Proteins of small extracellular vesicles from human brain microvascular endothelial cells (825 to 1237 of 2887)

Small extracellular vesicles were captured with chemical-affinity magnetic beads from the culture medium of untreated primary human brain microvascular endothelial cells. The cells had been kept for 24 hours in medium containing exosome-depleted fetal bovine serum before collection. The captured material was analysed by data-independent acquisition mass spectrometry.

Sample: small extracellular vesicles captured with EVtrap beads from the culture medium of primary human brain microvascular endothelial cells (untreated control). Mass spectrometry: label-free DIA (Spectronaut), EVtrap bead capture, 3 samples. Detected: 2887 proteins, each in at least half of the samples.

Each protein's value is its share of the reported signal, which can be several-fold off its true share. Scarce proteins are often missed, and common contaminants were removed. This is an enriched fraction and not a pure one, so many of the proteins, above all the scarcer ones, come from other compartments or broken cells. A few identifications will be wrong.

gene,description,abundance (ppm),usual location
DAD1,Dolichyl-diphosphooligosaccharide--protein glycosyltransferase subunit DAD1,86,endoplasmic reticulum
RAB5C,Ras-related protein Rab-5C,86,cell membrane and early endosome membrane
SSBP1,"Single-stranded DNA-binding protein, mitochondrial",85,mitochondrion
TRIM28,Transcription intermediary factor 1-beta,85,nucleus
SERPINB9,Serpin B9,85,cytoplasm
FEN1,Flap endonuclease 1,85,nucleus and nucleolus
KHDRBS1,"KH domain-containing, RNA-binding, signal transduction-associated protein 1",84,nucleus and cytoplasm
YES1,Tyrosine-protein kinase Yes,84,cell membrane and cytoplasm
PRCP,Lysosomal Pro-X carboxypeptidase,84,lysosome
AHCYL2,Adenosylhomocysteinase 3,84,cytoplasm and microsome
ATP6V1B2,"V-type proton ATPase subunit B, brain isoform",83,apical cell membrane and melanosome
ALDH9A1,4-trimethylaminobutyraldehyde dehydrogenase,83,cytoplasm and cytosol
UNC45A,Protein unc-45 homolog A,83,cytoplasm and perinuclear region
CASP6,Caspase-6,83,cytoplasm and nucleus
CALR,Calreticulin,83,endoplasmic reticulum and cytoplasm
APRT,Adenine phosphoribosyltransferase,83,cytoplasm
RPL15,Large ribosomal subunit protein eL15,82,cytoplasm
TIGAR,"Fructose-2,6-bisphosphatase TIGAR",82,cytoplasm and nucleus
F11R,Junctional adhesion molecule A,82,cell junction and tight junction
SLC25A24,Mitochondrial adenyl nucleotide antiporter SLC25A24,82,mitochondrion
UBE2M,NEDD8-conjugating enzyme Ubc12,81,
PROSC,,81,
ITGA2,Integrin alpha-2,81,membrane
UBE2I,SUMO-conjugating enzyme UBC9,80,nucleus and cytoplasm
EIF4A2,Eukaryotic initiation factor 4A-II,80,
EIF6,Eukaryotic translation initiation factor 6,80,cytoplasm and nucleus
SNX2,Sorting nexin-2,80,early endosome membrane and cell projection
RALA,Ras-related protein Ral-A,80,cell membrane and cleavage furrow
FAM49B,,79,
IST1,IST1 homolog,79,cytoplasmic vesicle and cytoplasm
MT2A,Metallothionein-2,79,
DLST,"Dihydrolipoyllysine-residue succinyltransferase component of 2-oxoglutarate dehydrogenase complex, mitochondrial",79,mitochondrion and nucleus
BLVRA,Biliverdin reductase A,79,cytoplasm and cytosol
BSG,Basigin,79,melanosome and cell membrane
SAP18,Histone deacetylase complex subunit SAP18,79,nucleus and cytoplasm
ATP5I,,77,
SEC11A,Signal peptidase complex catalytic subunit SEC11A,77,endoplasmic reticulum
GBP1,Guanylate-binding protein 1,77,cytoplasmic vesicle membrane and Golgi
TOP2B,DNA topoisomerase 2-beta,77,nucleus and nucleolus
PWP1,Periodic tryptophan protein 1 homolog,77,nucleus and nucleolus
OTUB1,Ubiquitin thioesterase OTUB1,77,cytoplasm
RAB10,Ras-related protein Rab-10,76,cytoplasmic vesicle membrane and Golgi
DDX46,Probable ATP-dependent RNA helicase DDX46,76,nucleus and cajal body
GSTO1,Glutathione S-transferase omega-1,76,cytoplasm and cytosol
IDH3A,"Isocitrate dehydrogenase [NAD] subunit alpha, mitochondrial",75,mitochondrion
PYGL,"Glycogen phosphorylase, liver form",75,cytoplasm and cytosol
PTBP3,Polypyrimidine tract-binding protein 3,75,
PDLIM7,PDZ and LIM domain protein 7,75,cytoplasm and cytoskeleton
SNX6,Sorting nexin-6,75,early endosome and early endosome membrane
TCEA1,Transcription elongation factor A protein 1,75,nucleus
AP1M1,AP-1 complex subunit mu-1,75,Golgi and cytoplasmic vesicle
TJP2,Tight junction protein 2,74,cell junction and adherens junction
CBR1,Carbonyl reductase [NADPH] 1,74,cytoplasm
NACA,,74,
COPE,Coatomer subunit epsilon,73,cytoplasm and Golgi
PFKM,"ATP-dependent 6-phosphofructokinase, muscle type",73,cytoplasm
TMEM43,Transmembrane protein 43,73,endoplasmic reticulum and nucleus
RPS21,Small ribosomal subunit protein eS21,73,cytoplasm and cytosol
MAT2B,Methionine adenosyltransferase 2 subunit beta,73,
DENR,Density-regulated protein,72,cytoplasm
FLOT1,Flotillin-1,72,cell membrane and endosome
DCTN1,Dynactin subunit 1,72,cytoplasm and cytoskeleton
RPL35A,Large ribosomal subunit protein eL33,72,cytoplasm
SMARCA5,SWI/SNF-related matrix-associated actin-dependent regulator of chromatin subfamily A member 5,72,nucleus and chromosome
TPM1,Tropomyosin alpha-1 chain,72,cytoplasm and cytoskeleton
ADAMTS1,A disintegrin and metalloproteinase with thrombospondin motifs 1,72,secreted and extracellular space
CBX1,Chromobox protein homolog 1,71,nucleus
SFXN1,Sideroflexin-1,71,mitochondrion
KIF5C,Kinesin heavy chain isoform 5C,71,cytoplasm and cytoskeleton
NDUFV1,"NADH dehydrogenase [ubiquinone] flavoprotein 1, mitochondrial",71,mitochondrion
MYO1C,Unconventional myosin-Ic,71,cytoplasm and nucleus
TJP1,Tight junction protein 1,71,cell membrane and cell junction
UBLCP1,Ubiquitin-like domain-containing CTD phosphatase 1,71,nucleus
SSR1,Translocon-associated protein subunit alpha,71,endoplasmic reticulum
POSTN,Periostin,70,Golgi and secreted
CAPG,Macrophage-capping protein,70,nucleus and cytoplasm
DIS3,Exosome complex exonuclease RRP44,70,cytoplasm and nucleus
SERPINB8,Serpin B8,70,cytoplasm
TUBA1C,Tubulin alpha-1C chain,70,cytoplasm and cytoskeleton
PHLDB2,Pleckstrin homology-like domain family B member 2,70,cytoplasm and cell cortex
GIT1,ARF GTPase-activating protein GIT1,70,cytoplasm and synapse
PSMA4,Proteasome subunit alpha type-4,70,cytoplasm and nucleus
ARHGAP17,Rho GTPase-activating protein 17,70,membrane and cytoplasm
ARPC5L,Actin-related protein 2/3 complex subunit 5-like protein,69,cytoplasm and cytoskeleton
UAP1,UDP-N-acetylhexosamine pyrophosphorylase,69,cytoplasm and cytosol
SERBP1,SERPINE1 mRNA-binding protein 1,69,cytoplasm and nucleus
LSM7,U6 snRNA-associated Sm-like protein LSm7,69,nucleus
OS9,Protein OS-9,69,endoplasmic reticulum
ALDH2,"Aldehyde dehydrogenase, mitochondrial",69,mitochondrion
USP7,Ubiquitin carboxyl-terminal hydrolase 7,69,nucleus and cytoplasm
EML2,Echinoderm microtubule-associated protein-like 2,69,cytoplasm and cytoskeleton
PAFAH1B2,Platelet-activating factor acetylhydrolase IB subunit alpha2,69,cytoplasm
ITGA6,Integrin alpha-6,69,cell membrane
RPL26L1,Ribosomal protein uL24-like,68,
RPL19,Large ribosomal subunit protein eL19,68,cytoplasm
ZNF207,BUB3-interacting and GLEBS motif-containing protein ZNF207,68,nucleus and chromosome
AIDA,"Axin interactor, dorsalization-associated protein",68,
LSM6,U6 snRNA-associated Sm-like protein LSm6,68,cytoplasm and nucleus
RAP1GDS1,Rap1 GTPase-GDP dissociation stimulator 1,68,cytoplasm and cytosol
UPF1,Regulator of nonsense transcripts 1,67,cytoplasm and p-body
DNAJC7,DnaJ homolog subfamily C member 7,67,cytoplasm and nucleus
RBM3,RNA-binding protein 3,67,nucleus and cytoplasm
NDUFA13,NADH dehydrogenase [ubiquinone] 1 alpha subcomplex subunit 13,67,mitochondrion and nucleus
TSPO,,67,
TMED2,Transmembrane emp24 domain-containing protein 2,67,cytoplasmic vesicle membrane and cytoplasmic vesicle
ABCB11,Bile salt export pump,67,apical cell membrane and recycling endosome membrane
FUS,RNA-binding protein FUS,67,nucleus
DDX6,Probable ATP-dependent RNA helicase DDX6,67,cytoplasm and p-body
TOMM70,Mitochondrial import receptor subunit TOM70,67,mitochondrion
ACTR1B,Beta-centractin,67,cytoplasm and cytoskeleton
NEU1,Sialidase-1,67,lysosome and cell membrane
ATP5F1,,67,
NAGK,N-acetyl-D-glucosamine kinase,67,
ARL3,ADP-ribosylation factor-like protein 3,66,Golgi and cytoplasm
CSK,Tyrosine-protein kinase CSK,66,cytoplasm and cell membrane
MCM6,DNA replication licensing factor MCM6,66,nucleus and chromosome
ATP5J2,,65,
PITPNB,Phosphatidylinositol transfer protein beta isoform,65,Golgi and endoplasmic reticulum
MFGE8,Lactadherin,65,membrane and secreted
PDLIM1,PDZ and LIM domain protein 1,65,cytoplasm and cytoskeleton
SNRPF,Small nuclear ribonucleoprotein F,65,cytoplasm and cytosol
ASNA1,,65,
EEA1,Early endosome antigen 1,65,cytoplasm and early endosome membrane
SRSF9,Serine/arginine-rich splicing factor 9,64,nucleus
STAU1,Double-stranded RNA-binding protein Staufen homolog 1,64,cytoplasm and rough endoplasmic reticulum
RPL18A,Large ribosomal subunit protein eL20,64,cytoplasm
RBM12,RNA-binding protein 12,64,nucleus
FLOT2,Flotillin-2,64,cell membrane and membrane
NES,Nestin,64,
GSTA1/GSTA2,Glutathione S-transferase A1,63,cytoplasm
GSTP1,Glutathione S-transferase P,63,cytoplasm and mitochondrion
RAB14,Ras-related protein Rab-14,62,recycling endosome and early endosome membrane
MPST,3-mercaptopyruvate sulfurtransferase,62,cytoplasm and mitochondrion
UFD1,Ubiquitin recognition factor in ER-associated degradation protein 1,61,nucleus and cytoplasm
ADRM1,Proteasomal ubiquitin receptor ADRM1,61,cytoplasm and nucleus
ACOT13,Acyl-coenzyme A thioesterase 13,61,cytoplasm and cytosol
LCP1,Plastin-2,61,cytoplasm and cytoskeleton
CTBP1,C-terminal-binding protein 1,61,cytoplasm and nucleus
RBBP7,Histone-binding protein RBBP7,61,nucleus
SARNP,SAP domain-containing ribonucleoprotein,61,nucleus
SNRPB2,U2 small nuclear ribonucleoprotein B'',60,nucleus
MAX,Protein max,60,nucleus and cell projection
ARL8B,ADP-ribosylation factor-like protein 8B,60,late endosome membrane and lysosome
PTGFRN,Prostaglandin F2 receptor negative regulator,60,endoplasmic reticulum and Golgi
RAB8A,Ras-related protein Rab-8A,60,cell membrane and Golgi
RPL28,Large ribosomal subunit protein eL28,60,cytoplasm
NOMO2,BOS complex subunit NOMO2,60,endoplasmic reticulum
NT5E,5'-nucleotidase,60,cell membrane
SUCLG2,"Succinate--CoA ligase [GDP-forming] subunit beta, mitochondrial",60,mitochondrion
UAP1L1,UDP-N-acetylhexosamine pyrophosphorylase-like protein 1,60,
LOX,Protein-lysine 6-oxidase,60,secreted and extracellular space
SF3B6,Splicing factor 3B subunit 6,60,nucleus
PRMT5,Protein arginine N-methyltransferase 5,59,cytoplasm and nucleus
GSR,"Glutathione reductase, mitochondrial",59,mitochondrion and cytoplasm
ARL6IP5,PRA1 family protein 3,59,endoplasmic reticulum and cell membrane
CAD,Multifunctional protein CAD,59,cytoplasm and nucleus
QKI,KH domain-containing RNA-binding protein QKI,59,nucleus and cytoplasm
LONP1,"Lon protease homolog, mitochondrial",58,mitochondrion
UXS1,UDP-glucuronic acid decarboxylase 1,58,Golgi
IPO9,Importin-9,58,cytoplasm and nucleus
CYC1,"Cytochrome c1, heme protein, mitochondrial",58,mitochondrion
TIAL1,Nucleolysin TIAR,58,nucleus and cytoplasm
B4GAT1,"Beta-1,4-glucuronyltransferase 1",58,Golgi
YWHAH,14-3-3 protein eta,57,
CKAP5,Cytoskeleton-associated protein 5,57,cytoplasm and cytoskeleton
B4GALT1,"Beta-1,4-galactosyltransferase 1",57,Golgi and cell membrane
CTTN,Src substrate cortactin,57,cytoplasm and cytoskeleton
PDAP1,28 kDa heat- and acid-stable phosphoprotein,57,
MAP4K4,Mitogen-activated protein kinase kinase kinase kinase 4,57,cytoplasm
EIF3H,Eukaryotic translation initiation factor 3 subunit H,57,cytoplasm
PLIN3,Perilipin-3,57,lipid droplet and endosome membrane
CHID1,Chitinase domain-containing protein 1,57,secreted and lysosome
XRN2,5'-3' exoribonuclease 2,57,nucleus and nucleolus
EPHX1,Epoxide hydrolase 1,56,microsome membrane and endoplasmic reticulum
NDUFB10,NADH dehydrogenase [ubiquinone] 1 beta subcomplex subunit 10,56,mitochondrion
FUBP3,Far upstream element-binding protein 3,56,nucleus
WDR5,WD repeat-containing protein 5,56,nucleus
MTCH2,Mitochondrial carrier homolog 2,56,mitochondrion
LRRC40,Leucine-rich repeat-containing protein 40,56,
NUDT21,Cleavage and polyadenylation specificity factor subunit 5,56,nucleus and cytoplasm
CTSA,Lysosomal protective protein,56,lysosome
ADAR,Double-stranded RNA-specific adenosine deaminase,55,cytoplasm and nucleus
COPG2,Coatomer subunit gamma-2,55,cytoplasm and cytosol
DBNL,Drebrin-like protein,55,cytoplasm and cytoskeleton
PGRMC2,Membrane-associated progesterone receptor component 2,54,membrane and nucleus
ECM29,,54,
HPCAL1,Hippocalcin-like protein 1,54,membrane
PPID,Peptidyl-prolyl cis-trans isomerase D,54,cytoplasm and nucleus
DNAJA2,DnaJ homolog subfamily A member 2,54,membrane
EIF4H,Eukaryotic translation initiation factor 4H,54,cytoplasm and perinuclear region
CUL5,Cullin-5,54,nucleus
NNT,"NAD(P) transhydrogenase, mitochondrial",54,mitochondrion
CAPRIN1,Caprin-1,53,cytoplasm and cytoplasmic ribonucleoprotein granule
EML3,Echinoderm microtubule-associated protein-like 3,53,cytoplasm and cytoskeleton
HSPA2,Heat shock-related 70 kDa protein 2,53,cytoplasm and cytoskeleton
ABCF1,ATP-binding cassette sub-family F member 1,53,cytoplasm and nucleus
PLCB3,"1-phosphatidylinositol 4,5-bisphosphate phosphodiesterase beta-3",53,cytoplasm and membrane
DHRS4,Dehydrogenase/reductase SDR family member 4,52,peroxisome and nucleus
RPRD1B,Regulation of nuclear pre-mRNA domain-containing protein 1B,52,nucleus
PFDN6,Prefoldin subunit 6,52,
NDUFS3,"NADH dehydrogenase [ubiquinone] iron-sulfur protein 3, mitochondrial",52,mitochondrion
SRBD1,S1 RNA-binding domain-containing protein 1,52,
PAK2,Serine/threonine-protein kinase PAK 2,52,cytoplasm and nucleus
CPOX,"Oxygen-dependent coproporphyrinogen-III oxidase, mitochondrial",52,mitochondrion
YTHDF3,YTH domain-containing family protein 3,52,cytoplasm and cytosol
TIMM13,Mitochondrial import inner membrane translocase subunit Tim13,52,mitochondrion
LMAN1,Protein ERGIC-53,52,endoplasmic reticulum and Golgi
EIF3G,Eukaryotic translation initiation factor 3 subunit G,52,cytoplasm and nucleus
NME1,Nucleoside diphosphate kinase A,52,cytoplasm and nucleus
SIL1,Nucleotide exchange factor SIL1,52,endoplasmic reticulum
DYNC1I2,Cytoplasmic dynein 1 intermediate chain 2,51,cytoplasm and cytoskeleton
SQOR,"Sulfide:quinone oxidoreductase, mitochondrial",51,mitochondrion
MGST1,Microsomal glutathione S-transferase 1,51,endoplasmic reticulum and mitochondrion
SEC24D,Protein transport protein Sec24D,51,cytoplasmic vesicle and copii-coated vesicle membrane
KPNA2,Importin subunit alpha-1,51,cytoplasm and nucleus
TRIO,Triple functional domain protein,51,cytoplasm and cell projection
CTNNBL1,Beta-catenin-like protein 1,51,nucleus and cytoplasm
SKIV2L2,,50,
STRAP,Serine-threonine kinase receptor-associated protein,50,cytoplasm and nucleus
PICALM,Phosphatidylinositol-binding clathrin assembly protein,50,cell membrane and membrane
ATP5E,,50,
TMEM109,Voltage-gated monoatomic cation channel TMEM109,50,nucleus and endoplasmic reticulum
DYSF,Dysferlin,50,cell membrane and sarcolemma
AIFM1,"Apoptosis-inducing factor 1, mitochondrial",50,mitochondrion and cytoplasm
PRPF8,Pre-mRNA-processing-splicing factor 8,49,nucleus
SLC25A6,ADP/ATP translocase 3,49,mitochondrion and membrane
RPS17,Small ribosomal subunit protein eS17,49,cytoplasm and nucleus
CNDP2,Cytosolic non-specific dipeptidase,49,cytoplasm
NDUFA4,Cytochrome c oxidase subunit NDUFA4,49,mitochondrion
HADH,"Hydroxyacyl-coenzyme A dehydrogenase, mitochondrial",49,mitochondrion
LGALS3,Galectin-3,49,cytoplasm and nucleus
LAMP1,Lysosome-associated membrane glycoprotein 1,49,lysosome and endosome membrane
CALM1/CALM2/CALM3,Calmodulin-1,49,cytoplasm and cytoskeleton
CDV3,Protein CDV3 homolog,49,cytoplasm
MOB1B/MOB1A,MOB kinase activator 1B,49,cytoplasm and nucleus
ILKAP,Integrin-linked kinase-associated serine/threonine phosphatase 2C,49,cytoplasm
HIP1R,Huntingtin-interacting protein 1-related protein,49,cytoplasm and perinuclear region
ME2,"NAD-dependent malic enzyme, mitochondrial",49,mitochondrion
TRA2A,Transformer-2 protein homolog alpha,49,nucleus
DNAJC10,DnaJ homolog subfamily C member 10,49,endoplasmic reticulum
NAA25,"N-alpha-acetyltransferase 25, NatB auxiliary subunit",48,cytoplasm
KLC2,Kinesin light chain 2,48,cytoplasm and cytoskeleton
RTCA,RNA 3'-terminal phosphate cyclase,48,nucleus and nucleoplasm
LRP1,Prolow-density lipoprotein receptor-related protein 1,48,cell membrane and membrane
ARRB1,Beta-arrestin-1,48,cytoplasm and nucleus
BAX,Apoptosis regulator BAX,48,mitochondrion and cytoplasm
FAM98B,Protein FAM98B,48,nucleus and cytoplasm
CASP3,Caspase-3,48,cytoplasm
PPP1CB,Serine/threonine-protein phosphatase PP1-beta catalytic subunit,48,cytoplasm and nucleus
EDIL3,EGF-like repeat and discoidin I-like domain-containing protein 3,48,secreted
G3BP1,Ras GTPase-activating protein-binding protein 1,48,cytoplasm and cytosol
RSL1D1,Ribosomal L1 domain-containing protein 1,48,nucleus and nucleolus
EML4,Echinoderm microtubule-associated protein-like 4,48,cytoplasm and cytoskeleton
ARHGEF2,Rho guanine nucleotide exchange factor 2,47,cytoplasm and cytoskeleton
PRKACA,cAMP-dependent protein kinase catalytic subunit alpha,47,cytoplasm and cell membrane
LSM2,U6 snRNA-associated Sm-like protein LSm2,47,nucleus
ATP5J,,47,
NRAS,GTPase NRas,47,cell membrane and Golgi
CPNE1,Copine-1,46,nucleus and cytoplasm
EOGT,EGF domain-specific O-linked N-acetylglucosamine transferase,46,endoplasmic reticulum
RPL24,Large ribosomal subunit protein eL24,46,cytoplasm
TMOD3,Tropomodulin-3,46,cytoplasm and cytoskeleton
EIF3K,Eukaryotic translation initiation factor 3 subunit K,46,nucleus and cytoplasm
DST,Dystonin,46,cytoplasm and cytoskeleton
DEK,Protein DEK,46,nucleus
BMP1,Bone morphogenetic protein 1,46,Golgi and secreted
ATP5D,,46,
SRP54,Signal recognition particle subunit SRP54,46,nucleus and cytoplasm
NMT1,Glycylpeptide N-tetradecanoyltransferase 1,46,cytoplasm and cytosol
COPS8,COP9 signalosome complex subunit 8,46,cytoplasm and nucleus
PGAM5,"Serine/threonine-protein phosphatase PGAM5, mitochondrial",46,mitochondrion
FBLIM1,Filamin-binding LIM protein 1,45,cell junction and focal adhesion
RRP9,U3 small nucleolar RNA-interacting protein 2,45,nucleus and nucleolus
CNN3,Calponin-3,45,
MOGS,Mannosyl-oligosaccharide glucosidase,45,endoplasmic reticulum
NUDCD1,NudC domain-containing protein 1,45,cytoplasm and nucleus
AP3B1,AP-3 complex subunit beta-1,45,cytoplasmic vesicle and clathrin-coated vesicle membrane
DTD1,D-aminoacyl-tRNA deacylase 1,45,nucleus and cytoplasm
SRM,Spermidine synthase,45,
EIF4G2,Eukaryotic translation initiation factor 4 gamma 2,45,
CUL3,Cullin-3,45,nucleus and Golgi
FAP,Prolyl endopeptidase FAP,45,cell surface and cell membrane
HMBS,Porphobilinogen deaminase,44,cytoplasm and cytosol
SORD,Sorbitol dehydrogenase,44,mitochondrion and cell projection
ADAM10,Disintegrin and metalloproteinase domain-containing protein 10,44,cell membrane and Golgi
NME3,Nucleoside diphosphate kinase 3,44,mitochondrion and cytoplasm
SMS,Spermine synthase,44,
JUP,Junction plakoglobin,44,cell junction and adherens junction
NUP205,Nuclear pore complex protein Nup205,44,nucleus and nuclear pore complex
AIMP2,Aminoacyl tRNA synthase complex-interacting multifunctional protein 2,44,cytoplasm and cytosol
MIF,Macrophage migration inhibitory factor,44,secreted and cytoplasm
SF3A3,Splicing factor 3A subunit 3,44,nucleus
MYO6,Unconventional myosin-VI,44,Golgi and nucleus
SPCS3,Signal peptidase complex subunit 3,44,endoplasmic reticulum
OGDH,2-oxoglutarate dehydrogenase complex component E1,44,mitochondrion and nucleus
SLC3A2,Amino acid transporter heavy chain SLC3A2,43,apical cell membrane and cell membrane
CPNE3,Copine-3,43,nucleus and cytoplasm
GNA11,Guanine nucleotide-binding protein subunit alpha-11,43,cell membrane and cytoplasm
RPS6,Small ribosomal subunit protein eS6,43,cytoplasm and nucleus
ROCK2,Rho-associated protein kinase 2,43,cytoplasm and cell membrane
HSP90AB4P,Putative heat shock protein HSP 90-beta 4,43,cytoplasm
SEC13,Protein SEC13 homolog,43,cytoplasmic vesicle and copii-coated vesicle membrane
HNRNPLL,Heterogeneous nuclear ribonucleoprotein L-like,43,
PRKAR1A,cAMP-dependent protein kinase type I-alpha regulatory subunit,43,cell membrane
RAB21,Ras-related protein Rab-21,43,endoplasmic reticulum and Golgi
PARVA,Alpha-parvin,43,cell junction and focal adhesion
SDHA,"Succinate dehydrogenase [ubiquinone] flavoprotein subunit, mitochondrial",43,mitochondrion
RPE,Ribulose-phosphate 3-epimerase,43,
ANP32A,Acidic leucine-rich nuclear phosphoprotein 32 family member A,42,nucleus and cytoplasm
PSMA1,Proteasome subunit alpha type-1,42,cytoplasm and nucleus
PON2,Serum paraoxonase/arylesterase 2,42,membrane
CCDC80,Coiled-coil domain-containing protein 80,42,secreted and extracellular space
UGGT1,UDP-glucose:glycoprotein glucosyltransferase 1,42,endoplasmic reticulum
NDUFA9,"NADH dehydrogenase [ubiquinone] 1 alpha subcomplex subunit 9, mitochondrial",42,mitochondrion
CUL1,Cullin-1,42,
KPNA6,Importin subunit alpha-7,42,
RAB1B,Ras-related protein Rab-1B,42,cytoplasm and membrane
FARSA,Phenylalanine--tRNA ligase alpha subunit,42,cytoplasm
ATP1B3,Sodium/potassium-transporting ATPase subunit beta-3,42,apical cell membrane and basolateral cell membrane
SH3GLB1,Endophilin-B1,42,cytoplasm and Golgi
PIP4K2A,Phosphatidylinositol 5-phosphate 4-kinase type-2 alpha,42,cell membrane and nucleus
RPL31,Large ribosomal subunit protein eL31,42,cytoplasm
TM9SF2,Transmembrane 9 superfamily member 2,41,endosome membrane and Golgi
GLIPR2,Golgi-associated plant pathogenesis-related protein 1,41,Golgi
PPIC,Peptidyl-prolyl cis-trans isomerase C,41,cytoplasm
MAN2A1,Alpha-mannosidase 2,41,Golgi
THYN1,Thymocyte nuclear protein 1,41,nucleus
CDC5L,Cell division cycle 5-like protein,41,nucleus and cytoplasm
MLEC,Malectin,41,endoplasmic reticulum
PDLIM4,PDZ and LIM domain protein 4,41,cytoplasm and cytoskeleton
RPL34,Large ribosomal subunit protein eL34,40,cytoplasm and cytosol
MICAL2,[F-actin]-monooxygenase MICAL2,40,nucleus and cytoplasm
UCHL5,Ubiquitin carboxyl-terminal hydrolase isozyme L5,40,cytoplasm and nucleus
GPS1,COP9 signalosome complex subunit 1,40,cytoplasm and nucleus
P3H1,Prolyl 3-hydroxylase 1,40,endoplasmic reticulum and secreted
NAA10,N-alpha-acetyltransferase 10,40,cytoplasm and nucleus
ECHDC1,Ethylmalonyl-CoA decarboxylase,40,cytoplasm and cytosol
U2AF1,Splicing factor U2AF 35 kDa subunit,40,nucleus
MESDC2,,40,
GSTK1,Glutathione S-transferase kappa 1,39,peroxisome
PTK2,Focal adhesion kinase 1,39,cell junction and focal adhesion
PCNP,PEST proteolytic signal-containing nuclear protein,39,nucleus
HSPA4L,Heat shock 70 kDa protein 4L,39,cytoplasm and nucleus
PGM2L1,"Glucose 1,6-bisphosphate synthase",39,cytoplasm and cytosol
MGST2,Microsomal glutathione S-transferase 2,39,endoplasmic reticulum and microsome membrane
PDCD4,Programmed cell death protein 4,39,nucleus and cytoplasm
RPS24,Small ribosomal subunit protein eS24,39,cytoplasm and nucleus
MAP3K4,Mitogen-activated protein kinase kinase kinase 4,39,cytoplasm and perinuclear region
HDAC1,Histone deacetylase 1,39,nucleus
CHD4,Chromodomain-helicase-DNA-binding protein 4,39,nucleus and cytoplasm
SBNO1,Protein strawberry notch homolog 1,39,nucleus
GMPPB,Mannose-1-phosphate guanylyltransferase catalytic subunit beta,39,cytoplasm
ATP6V1G1,V-type proton ATPase subunit G 1,39,apical cell membrane
TRIM21,E3 ubiquitin-protein ligase TRIM21,39,cytoplasm and cytoplasmic vesicle
PTPN23,Tyrosine-protein phosphatase non-receptor type 23,39,nucleus and cytoplasm
CENPH,Centromere protein H,39,nucleus and chromosome
RPL13A,Large ribosomal subunit protein uL13,39,cytoplasm
NDUFB4,NADH dehydrogenase [ubiquinone] 1 beta subcomplex subunit 4,39,mitochondrion
SURF4,Surfeit locus protein 4,38,endoplasmic reticulum and Golgi
ACTL6A,Actin-like protein 6A,38,nucleus
NUP93,Nuclear pore complex protein Nup93,38,nucleus and nuclear pore complex
RPL9,Large ribosomal subunit protein uL6,38,cytoplasm
TMED7,Transmembrane emp24 domain-containing protein 7,38,endoplasmic reticulum and Golgi
LSM8,U6 snRNA-associated Sm-like protein LSm8,38,nucleus
STAT3,Signal transducer and activator of transcription 3,38,cytoplasm and nucleus
OLFML3,Olfactomedin-like protein 3,38,secreted
FGF2,Fibroblast growth factor 2,38,secreted and nucleus
AP1G1,AP-1 complex subunit gamma-1,38,Golgi and cytoplasmic vesicle
PDCD5,Programmed cell death protein 5,38,
UBA6,Ubiquitin-like modifier-activating enzyme 6,38,
NUTF2,Nuclear transport factor 2,38,cytoplasm and cytosol
VBP1,Prefoldin subunit 3,37,cytoplasm and nucleus
SDHB,"Succinate dehydrogenase [ubiquinone] iron-sulfur subunit, mitochondrial",37,mitochondrion
UFL1,E3 UFM1-protein ligase 1,37,endoplasmic reticulum and cytoplasm
TTF2,Transcription termination factor 2,37,cytoplasm and nucleus
XPOT,Exportin-T,37,nucleus and cytoplasm
XPO7,Exportin-7,37,cytoplasm and nucleus
SYNGR2,Synaptogyrin-2,37,cytoplasmic vesicle membrane and cytoplasmic vesicle
DTYMK,Thymidylate kinase,37,
ELMO2,Engulfment and cell motility protein 2,37,cytoplasm and cytosol
COPZ1,Coatomer subunit zeta-1,37,cytoplasm and Golgi
VTA1,Vacuolar protein sorting-associated protein VTA1 homolog,37,cytoplasm and endosome membrane
DCTN3,Dynactin subunit 3,37,cytoplasm and cytoskeleton
NCEH1,Neutral cholesterol ester hydrolase 1,36,cell membrane and microsome
DKC1,H/ACA ribonucleoprotein complex subunit DKC1,36,nucleus and nucleolus
COMT,Catechol O-methyltransferase,36,cytoplasm and cell membrane
PREP,Prolyl endopeptidase,36,cytoplasm
CFI,Complement factor I,36,secreted and extracellular space
NDUFS2,"NADH dehydrogenase [ubiquinone] iron-sulfur protein 2, mitochondrial",36,mitochondrion
LYPLA1,Acyl-protein thioesterase 1,36,cytoplasm and cell membrane
TXNL1,Thioredoxin-like protein 1,36,cytoplasm and nucleus
C3orf58,,36,
GSDMD,Gasdermin-D,36,cytoplasm and cytosol
BCLAF1,Bcl-2-associated transcription factor 1,36,cytoplasm and nucleus
DYNC1LI2,Cytoplasmic dynein 1 light intermediate chain 2,36,cytoplasm and cytoskeleton
MBOAT7,Membrane-bound acylglycerophosphatidylinositol O-acyltransferase MBOAT7,36,endoplasmic reticulum
PDCD6,Programmed cell death protein 6,36,endoplasmic reticulum and cytoplasmic vesicle
PSMD9,26S proteasome non-ATPase regulatory subunit 9,36,
PFDN2,Prefoldin subunit 2,36,nucleus and cytoplasm
UBA3,NEDD8-activating enzyme E1 catalytic subunit,36,
YWHAG,14-3-3 protein gamma,36,cytoplasm and cytosol
PLSCR3,Phospholipid scramblase 3,36,mitochondrion and nucleus
VPS45,Vacuolar protein sorting-associated protein 45,36,Golgi and endosome membrane
DUT,"Deoxyuridine 5'-triphosphate nucleotidohydrolase, mitochondrial",35,nucleus and mitochondrion
CHMP3,Charged multivesicular body protein 3,35,cytoplasm and cytosol
CTHRC1,Collagen triple helix repeat-containing protein 1,35,secreted and extracellular space
EXT2,Exostosin-2,35,Golgi and endoplasmic reticulum
RAE1,mRNA export factor RAE1,35,cytoplasm and nucleus
CSNK2A1,Casein kinase II subunit alpha,35,nucleus
EWSR1,RNA-binding protein EWS,35,nucleus and cytoplasm
MAPK1,Mitogen-activated protein kinase 1,35,cytoplasm and cytoskeleton
ITGAV,Integrin alpha-V,35,cell membrane and cell junction
MSH2,DNA mismatch repair protein Msh2,35,nucleus and chromosome